# Dihydrolipoyl dehydrogenase (acoL) in Clostridioides difficile

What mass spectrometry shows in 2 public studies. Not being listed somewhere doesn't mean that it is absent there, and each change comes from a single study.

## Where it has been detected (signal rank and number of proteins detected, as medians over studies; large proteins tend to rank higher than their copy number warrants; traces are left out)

cultured cells (Clostridioides difficile with Agathobacter rectalis) — #970 of 1700 (1 study)
cultured cells — #1000 of 1900 (1 study)

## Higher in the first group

Clostridioides difficile ATCC 9689 cells grown in RCM medium in a transwell bottom chamber; co-culture with Bifidobacterium longum (separated by transwell membrane, 10 h) vs monoculture: 1.6x (n=4)